== PE 20:2_16:0 ==

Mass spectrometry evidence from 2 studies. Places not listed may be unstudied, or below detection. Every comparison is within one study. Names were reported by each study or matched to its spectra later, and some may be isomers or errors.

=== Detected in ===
  liver (Macaca fascicularis) — 1 study
  blood serum (Macaca fascicularis) — 1 study
  hepatic portal vein serum (Macaca fascicularis) — 1 study

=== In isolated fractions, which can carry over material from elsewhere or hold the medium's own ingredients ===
  egg, lipid extract (Apis mellifera) — 1 study

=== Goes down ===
  peripheral blood serum of aged male cynomolgus macaques; high-fat high-sugar diet vs chow diet control: 4.6× (n=3)
  liver of aged male cynomolgus macaques; high-fat high-sugar diet vs chow diet control: 2.7× (n=3)